Title: Saccharomyces cerevisiae Decapping nuclease RAI1 (RAI1)

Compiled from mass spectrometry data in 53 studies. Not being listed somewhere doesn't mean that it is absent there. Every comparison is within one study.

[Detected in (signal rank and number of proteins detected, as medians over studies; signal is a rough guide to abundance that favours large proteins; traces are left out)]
- cultured cells — #1700 of 3700 (47 studies, middle half 1400 to 2100)

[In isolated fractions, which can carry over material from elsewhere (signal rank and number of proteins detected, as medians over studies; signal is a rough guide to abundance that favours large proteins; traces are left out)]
- cultured cells, nucleus — #580 of 3400 (1 study)
- cultured cells, 78,000 g pellet — #620 of 2800 (1 study)

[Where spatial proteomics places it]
- nucleus — yeast cells

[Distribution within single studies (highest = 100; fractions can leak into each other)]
- fractions of cultured cells: 78,000 g pellet 100, 24,000 g pellet 35, cytosol 23, 1,000 g pellet 21, down to 6,000 g pellet 12

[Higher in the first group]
- sucrose gradient fractions of formaldehyde-crosslinked cytoplasmic extracts from Saccharomyces cerevisiae BY4741 cells | 0.45 mM H2O2 (15 min) vs untreated, monosome fraction | 6x (n=4)
- sucrose gradient fractions of formaldehyde-crosslinked cytoplasmic extracts from Saccharomyces cerevisiae BY4741 cells | 10 mM 3-AT (15 min) vs untreated, monosome fraction | 8.8x (n=4)

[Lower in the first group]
- Saccharomyces cerevisiae chemostat cultures at dilution rate 0.2 per hour | nitrogen limitation (C/N 50) vs carbon limitation | 1.3x (n=2)

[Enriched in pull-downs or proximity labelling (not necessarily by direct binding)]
- anti-HA pull-downs from Saccharomyces cerevisiae cell lysates | HA-PUB1 WT pull-down vs background control pull-down | 4.2x (n=5)
- anti-HA pull-downs from Saccharomyces cerevisiae cell lysates | HA-PUB1 mutant N pull-down vs background control pull-down | 4x (n=5)
- pull-downs with DNA baits from soluble protein extracts of wild-type Saccharomyces cerevisiae cells | telomeric DNA bait vs control DNA bait pull-down | 11x (n=4)
- pull-downs with DNA baits from soluble protein extracts of telomerase-negative (tlc1) Saccharomyces cerevisiae cells at senescence | telomeric DNA bait vs control DNA bait pull-down | 65x (n=4)
- TAP pull-downs from Saccharomyces cerevisiae BY4741 cells grown in YPD | Prp43-TAP pull-down vs untagged control pull-down | 6.7x (n=4)
- anti-FLAG pull-downs from Saccharomyces cerevisiae cells | FLAG-tagged Jlp2 pull-down vs HA-tagged Jlp2 control | 9x (n=4)

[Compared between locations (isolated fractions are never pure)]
- Saccharomyces cerevisiae cells expressing Elo3 bait grown in SCD complete medium | Elo3-isolated ER membranes vs whole cell lysate | 2.5x lower (n=3)
- Saccharomyces cerevisiae cells expressing Rtn1 bait grown in SCD complete medium | Rtn1-isolated ER membranes vs whole cell lysate | 2.7x lower (n=3)